CEND1, Cell cycle exit and neuronal differentiation protein 1 in Homo sapiens

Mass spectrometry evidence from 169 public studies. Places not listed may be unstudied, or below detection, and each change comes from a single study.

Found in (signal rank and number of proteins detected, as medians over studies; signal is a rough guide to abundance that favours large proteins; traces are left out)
  brainstem; no. 180 of 4000 (1 study)
  temporal cortex; no. 240 of 4800 (2 studies, 120 to 360)
  cerebellum; no. 230 of 3700 (5 studies, 160 to 850)
  cerebellar cortex; no. 150 of 1500 (1 study)
  glioblastoma primary cells; no. 300 of 3200 (1 study)
  parietal cortex; no. 350 of 3700 (1 study)
  cerebral cortex; no. 430 of 5500 (5 studies, 230 to 890)
  frontal cortex; no. 360 of 3700 (5 studies, 260 to 1000)
  hippocampus; no. 410 of 4100 (3 studies, 130 to 2100)
  prefrontal cortex; no. 270 of 1600 (3 studies, 190 to 580)
  occipital cortex; no. 420 of 3800 (1 study)
  dorsolateral prefrontal cortex; no. 390 of 2800 (1 study)
  substantia nigra; no. 430 of 3200 (4 studies, 200 to 660)
  olfactory bulb; no. 420 of 3000 (2 studies, 190 to 660)
  temporal lobe; no. 530 of 3800 (1 study)
  brain; no. 580 of 4500 (4 studies, 140 to 820)
  sensorimotor cortex; no. 500 of 3200 (1 study)
  hippocampal graft (Homo sapiens with Mus musculus); no. 790 of 7600 (1 study)
  high-grade glioma; no. 660 of 4600 (1 study)
  neurons; no. 810 of 5800 (1 study)
  brain parenchyma; no. 260 of 570 (1 study)
  middle temporal gyrus; no. 670 of 3200 (1 study)
  premotor cortex; no. 800 of 3700 (1 study)
  iPSC-derived dopaminergic neurons; no. 1300 of 8800 (1 study)
  double-positive cells; no. 1100 of 5800 (1 study)
  telencephalic organoids; no. 1100 of 5900 (1 study)
  glioma stem cells; no. 1200 of 7000 (3 studies, 930 to 3200)
  white matter; no. 670 of 2000 (6 studies, 340 to 1800)
  LGG275 astrocytoma cells; no. 1200 of 5300 (1 study)
  iPSC-derived midbrain dopaminergic neurons; no. 1400 of 6800 (2 studies, 1200 to 1600)
  glioblastoma stem cells; no. 920 of 2900 (2 studies, 730 to 1100)
  Purkinje cells; no. 1100 of 3400 (1 study)
  induced neurons; no. 1500 of 5900 (5 studies, 1000 to 2200)
  medulla oblongata; no. 1100 of 2900 (1 study)
  cerebrospinal fluid; no. 620 of 900 (1 study)
  AMO-1 cells; no. 1600 of 5300 (1 study)
  2-cell embryo; no. 2000 of 6100 (1 study)
  OVSAHO cells; no. 2000 of 5000 (1 study)
  glioblastoma tumor; no. 1600 of 3100 (1 study)
  cortical organoids; no. 2200 of 5500 (2 studies, 1100 to 3300)
  SK-N-SH cells (Homo sapiens with Severe acute respiratory syndrome coronavirus 2); no. 2000 of 4600 (1 study)
  glioblastoma cells; no. 2600 of 7200 (3 studies, 720 to 5000)
  germinal vesicle oocytes; no. 2400 of 6000 (1 study)
  iPSC-derived cardiomyocytes; no. 2400 of 6000 (3 studies, 1300 to 6600)
  RC-K8 cells; no. 2700 of 7800 (1 study)
  midbrain organoids; no. 2500 of 6300 (1 study)
  NB1 cells; no. 2900 of 8300 (2 studies, 2300 to 3400)
  iPSC-derived neurons; no. 2700 of 7500 (2 studies, 960 to 4500)
  BE(2)-C cells; no. 2800 of 7400 (1 study)
  iris; no. 1700 of 2800 (1 study)
  embryonic stem cells; no. 2800 of 7200 (1 study)
  NCI-H929 cells; no. 3100 of 8500 (1 study)
  PANC-1 cells; no. 2900 of 7200 (4 studies, 2500 to 4300)
  retina; no. 2300 of 4100 (2 studies, 1100 to 3400)
  frontal lobe; no. 2000 of 3000 (1 study)
  motor cortex; no. 2000 of 3000 (1 study)
  KCNR cells; no. 3500 of 8700 (1 study)
  cerebral organoids; no. 3200 of 7200 (4 studies, 2900 to 4700)
  anterior lens capsule; no. 2800 of 5500 (1 study)
  patient-derived glioblastoma cells; no. 2500 of 4100 (1 study)
  pluripotent stem cell-derived neurons; no. 2500 of 4100 (1 study)
  U-87 MG cells; no. 3400 of 7400 (1 study)
  Mast97 cells; no. 3800 of 8700 (1 study)
  GAMG cells; no. 3500 of 7400 (1 study)
  iPSC-derived neural cells; no. 3700 of 8300 (1 study)
  neural progenitor cells; no. 3400 of 6700 (2 studies, 1700 to 5000)
  craniopharyngioma; no. 2500 of 3600 (1 study)
  Ramos cells; no. 3100 of 5400 (2 studies, 2700 to 3600)
  T cells; no. 3100 of 5300 (2 studies, 2800 to 3400)
  SH-SY5Y cells; no. 3700 of 7500 (11 studies, middle half 2500 to 4100)
  SK-N-BE(2) cells; no. 3200 of 5600 (1 study)
  MAST109 cells; no. 4100 of 8700 (1 study)
  SK-N-BE(2) cells (Homo sapiens with Human alphaherpesvirus 3); no. 3300 of 5600 (1 study)
  medulloblastoma; no. 3900 of 7700 (2 studies, 3000 to 4800)
  MRC-5 cells; no. 3400 of 5900 (1 study)
  SK-N-BE(2)-C cells; no. 3100 of 4700 (1 study)
  iPSC-derived astrocytes (Homo sapiens with JC polyomavirus); no. 3900 of 7600 (1 study)
  A549-hACE2 cells; no. 3800 of 6700 (1 study)
  A549-hACE2 cells (Homo sapiens with Severe acute respiratory syndrome coronavirus 2); no. 3800 of 6700 (1 study)
  blastocyst; no. 3600 of 5800 (1 study)
  SD-1 cells; no. 3600 of 5700 (1 study)
  iPSC-derived neuronal cells; no. 4200 of 7600 (1 study)
  MM.1S cells; no. 4000 of 6900 (4 studies, 1900 to 4600)
  astrocytes (Homo sapiens with Severe acute respiratory syndrome coronavirus 2); no. 3700 of 5600 (1 study)
  MRC-5 cells (Homo sapiens with Simian adenovirus Y25 with Severe acute respiratory syndrome coronavirus 2); no. 3900 of 5900 (1 study)
  cancer cell lines; no. 4500 of 7300 (1 study)
  medulloblastoma tumor; no. 4800 of 8300 (1 study)
  cultured cancer cells; no. 4800 of 8300 (1 study)
  mesangial cells; no. 4500 of 6800 (1 study)
  GSC456 glioblastoma stem cells; no. 4700 of 7000 (1 study)
  TT cells; no. 5100 of 8100 (1 study)
  22Rv1 cells; no. 5100 of 7300 (1 study)
  IMR-90 cells; no. 6000 of 8800 (1 study)

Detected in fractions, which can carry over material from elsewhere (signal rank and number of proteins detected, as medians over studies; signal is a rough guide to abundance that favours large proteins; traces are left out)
  hippocampus, RIPA buffer extract; no. 78 of 4200 (1 study)
  brain white matter, myelin; no. 140 of 4600 (1 study)
  cerebral cortex, synaptosomes; no. 98 of 840 (1 study)
  retina, RIPA buffer extract; no. 280 of 4600 (1 study)
  middle frontal gyrus, membranes; no. 190 of 1700 (1 study)
  hippocampus, lysis buffer extract; no. 310 of 4300 (1 study)
  P493-6 cells, membranes; no. 300 of 2700 (1 study)
  frontal cortex, aggregate-depleted supernatant; no. 240 of 1500 (1 study)
  brain, sarkosyl-insoluble fraction; no. 340 of 2500 (1 study)
  brain, total lysate; no. 240 of 1100 (1 study)
  neuroblastoma xenograft, plasma membrane; no. 590 of 4300 (1 study)
  cerebral cortex, synaptoneurosomes; no. 830 of 5400 (1 study)
  SH-SY5Y cells, mitochondria; no. 620 of 3000 (1 study)
  SH-SY5Y cells, plasma membrane; no. 780 of 4600 (1 study)
  substantia nigra, neuromelanin granules; no. 510 of 1800 (1 study)
  Kelly cells, plasma membrane; no. 750 of 3400 (1 study)
  IMR-5 cells, plasma membrane; no. 940 of 4500 (1 study)
  induced pluripotent stem cells, mitochondria-enriched membranes; no. 840 of 3300 (1 study)
  retina, lysis buffer extract; no. 1200 of 4400 (1 study)
  cerebral cortex, microvessels; no. 1400 of 6100 (1 study)
  angular gyrus, sarkosyl-insoluble fraction; no. 1600 of 7500 (1 study)
  NLF cells, plasma membrane; no. 1300 of 4300 (1 study)
  glioblastoma cells, mitochondria-associated membranes; no. 2000 of 7500 (1 study)

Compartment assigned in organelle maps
  mitochondrion (UniProt gives membrane); NCI-H1975 cells, MRC-5 cells, iNeurons, iPSC-CMs, A549 cells

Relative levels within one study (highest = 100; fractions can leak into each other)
  central nervous system cancer cell lines 100, soft tissue cancer cell lines 64, pleura cancer cell lines 12, autonomic ganglia cancer cell lines 8, down to stomach cancer cell lines 2
  BT-549 cells 100, HCC1599 cells 19, HCC1937 cells 13, SUM185PE cells 12, down to MDA-MB-468 cells 7
  COG-LL-356h cells 100, MOLT-14 cells 70, CCRF-SB cells 38, P12-ICHIKAWA cells 21, down to CCRF-CEM cells 7
  OVSAHO cells 100, IGROV1 cells 21, NIH:OVCAR-3 cells 16

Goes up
  vemurafenib (24 h) vs untreated [human A375 melanoma cells]: 2.4× (n=3)
  SARS-CoV-2 infection vs mock [primary human brain astrocytes cultured from healthy cortical tissue]: 2.6× (n=3)
  EBV infection (28 days) vs uninfected [primary B cells isolated from human peripheral blood and cultured]: 3.2× (n=3)
  directed maturation protocol vs serum-free protocol [human pluripotent stem cell-derived cardiac organoids]: 1.5× (n=4)
  day 70 vs day 0 of differentiation [human cerebral organoids derived from stem cells]: 2.1× (n=4)
  day 120 vs day 0 of differentiation [human cerebral organoids derived from stem cells]: 2× (n=4)
  14 days of differentiation (PBS) vs undifferentiated [human neural stem cells differentiated in culture for 14 days vs human neural stem cells in culture]: 4.5× (n=3)
  YRDC knockdown vs control knockdown, both in high threonine medium [human GSC456 glioblastoma stem cells]: 1.6× (n=4)
  replicative senescent vs proliferative [total lysate of human IMR90 lung fibroblasts]: 1.9× (n=4)
  Inflachromene (5 days) vs untreated [proliferative early-passage human IMR90 lung fibroblasts]: 3.2× (n=3)
  replicative senescence vs proliferative cells [human IMR90 lung fibroblasts]: 1.7× (n=4)
  Ngn2-induced neurons (18 days) vs hiPSCs [human hiPSC-derived Ngn2-induced neurons vs human hiPSCs]: 360× (n=2)
  9 days of differentiation vs undifferentiated iPSCs [human iPSC-derived NGN2-induced glial-free excitatory neurons (igNeurons) differentiated from iPSCs]: 22× (n=3)
  day 40 neurons vs undifferentiated iPSCs [human iPSC-derived NGN2-induced glial-free excitatory neurons (igNeurons) differentiated from iPSCs]: 73× (n=3)
  day 7 of neuronal induction vs undifferentiated iPSCs [human iPSC-derived cells carrying doxycycline-inducible NGN2, cultured feeder-free]: 46× (n=3)
  day 14 of neuronal induction vs undifferentiated iPSCs [human iPSC-derived cells carrying doxycycline-inducible NGN2, cultured feeder-free]: 41× (n=3)
  day 3 of neuronal differentiation vs undifferentiated iPSCs [human KOLF2.1J iPSCs differentiated into neurons in culture]: 3.2× (n=5)
  day 7 of neuronal differentiation vs undifferentiated iPSCs [human KOLF2.1J iPSCs differentiated into neurons in culture]: 16× (n=5)
  day 10 of neuronal differentiation vs undifferentiated iPSCs [human KOLF2.1J iPSCs differentiated into neurons in culture]: 6.6× (n=5)
  day 14 of neuronal differentiation vs undifferentiated iPSCs [human KOLF2.1J iPSCs differentiated into neurons in culture]: 8.6× (n=5); this study has 2 more such comparisons
  day 5 vs day 0 of doxycycline-induced NGN3 differentiation [human NGN3-inducible iPSC-derived neurons (NGN3m line) differentiated in culture]: quantified only in Day 5 (n=3)
  chromophobe renal cell carcinoma tumour vs adjacent healthy kidney tissue [adjacent non-tumour kidney tissue from patients with chromophobe renal cell carcinoma]: quantified only in chRCC tumour (n=10)
  day 15 of differentiation vs day 0, wild type [human LUHMES cells differentiated towards neurons in culture]: 8.4× (n=3)
  E14 (1 µM, 18 h) vs DMSO [human MM.1S multiple myeloma cells]: 2.2× (n=4)
  ALKAL2 with lorlatinib vs ALKAL2 alone, 24 h [human NB1 neuroblastoma cells]: 1.3× (n=2)
  DOT1L inhibitor plus EZH2 inhibitor vs DMSO [human OCI-Ly18 diffuse large B cell lymphoma cells]: 2.2× (n=4)
  MEK inhibitor (72 h) vs DMSO [human high-grade serous ovarian cancer cells]: 2× (n=3)
  48 h after enzymatic dissociation vs undissociated monolayer [human induced pluripotent stem cell-derived retinal pigment epithelium monolayers]: 1.3× (n=3)
  differentiated vs undifferentiated, wild type [human SH-SY5Y neuroblastoma cells]: 3.9× (n=3)
  FT671 vs DMSO, undifferentiated [human SH-SY5Y neuroblastoma cells]: 2.2× (n=3)
  retinoic acid in 10% FBS for 6 days vs undifferentiated [human SH-SY5Y neuroblastoma cells]: 9.3× (n=3)
  retinoic acid then retinoic acid plus TPA in 10% FBS for 6 days vs undifferentiated [human SH-SY5Y neuroblastoma cells]: 5.7× (n=3)
  retinoic acid in 3% FBS for 6 days vs undifferentiated [human SH-SY5Y neuroblastoma cells]: 6.1× (n=3)
  retinoic acid then retinoic acid plus TPA in 3% FBS for 6 days vs undifferentiated [human SH-SY5Y neuroblastoma cells]: 4.3× (n=3)
  differentiation for 10 days vs undifferentiated, wild type [human SH-SY5Y neuroblastoma cells]: 2.4× (n=3)
  day 60 vs day 40 [intact dorsal forebrain-enriched telencephalic organoids grown from human H9 embryonic stem cells]: 1.4× (n=3)
  day 90 vs day 60 [intact dorsal forebrain-enriched telencephalic organoids grown from human H9 embryonic stem cells]: 1.5× (n=3)

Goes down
  prototypic OROV BeAn infection vs mock [brain organoids derived from human induced pluripotent stem cells]: 1.8× (n=3)
  development group (neonates and infants) vs children and adults [brain microvessels isolated from post-mortem human cortex]: 2.9× (n=10)
  embryoid body differentiation vs undifferentiated stem cells [embryoid bodies differentiated from human HS980 embryonic stem cells vs human HS980 embryonic stem cells]: 1.7× (n=3)
  semantic dementia vs non-demented controls [laser-microdissected grey matter of temporal cortex from human post-mortem brain]: 1.5× (n=22)

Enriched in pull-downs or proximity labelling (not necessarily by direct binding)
  673A-MA probe pull-down vs DMSO no-probe control [streptavidin pull-downs from human cells with doxycycline-induced NRAS Q61R expression after 14 days of senescence induction]: quantified only in 673A-MA probe (n=4)
  HA-NPHP4 S862N pull-down vs HA-GFP alone [anti-HA pull-downs from human SK-N-BE2 neuroblastoma cells expressing HA-tagged proteins]: 2.3× (n=4)

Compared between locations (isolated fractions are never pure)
  density fraction 4 (endo-lysosomal-enriched EVs) vs fraction 1 (plasma membrane-enriched EVs) [extracellular vesicles isolated by density gradient from postmortem brain tissue of individuals with Alzheimer's disease]: 1.7× lower (n=8)
  density fraction 7 (mitochondria-enriched EVs) vs fraction 4 (endo-lysosomal-enriched EVs) [extracellular vesicles isolated by density gradient from postmortem brain tissue of individuals with Alzheimer's disease]: 4.9× higher (n=8)
  density fraction 8 vs fraction 1 [extracellular vesicles isolated by density gradient from postmortem brain tissue of individuals with Alzheimer's disease]: 6.3× higher (n=5)
  isolated cerebral vessels vs bulk cortical tissue [cortical brain tissue of healthy adult humans]: 3.3× lower (n=4)
  neurites vs somata, wild-type ZNF804A [Homo sapiens iPSC-derived cortical neurons]: 1.8× lower (n=5)
  KURAMOCHI vs OVSAHO cells [Homo sapiens]: quantified only in OVSAHO (n=6)
  CD44-negative GLAST-negative oligodendrocyte-like cells vs CD44-positive GLAST-positive astrocyte-like cells [sorted cells of the IDH1-mutant astrocytoma-derived line LGG275 after growth factor withdrawal]: 2.1× lower (n=3)
  hSYN1::dTomato+ neurons vs SOX2::EGFP+ progenitors at day 40 [Homo sapiens]: 2.2× higher (n=3)
  hSYN1::dTomato+ neurons vs SOX2::EGFP+ progenitors at day 60 [Homo sapiens]: 1.9× higher (n=3)
  hSYN1::dTomato+ neurons vs SOX2::EGFP+ progenitors at day 90 [Homo sapiens]: 1.9× higher (n=3)
  hSYN1::dTomato+ neurons vs SOX2::EGFP+ progenitors at day 120 [Homo sapiens]: 1.9× higher (n=3)
  white matter vs cortex in control brain [laser-microdissected formalin-fixed post-mortem human brain tissue]: 2× lower (n=3)

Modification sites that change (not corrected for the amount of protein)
  S86 phosphorylation (Q8N111): 10% serum (10 min) vs untreated [human ML-1 cells]: 2× lower (n=4)
  S87 phosphorylation (Q8N111): vvDD-IL2 vaccinia virus infection vs mock [human PANC-1 pancreatic carcinoma cells]: 1.7× higher (n=4)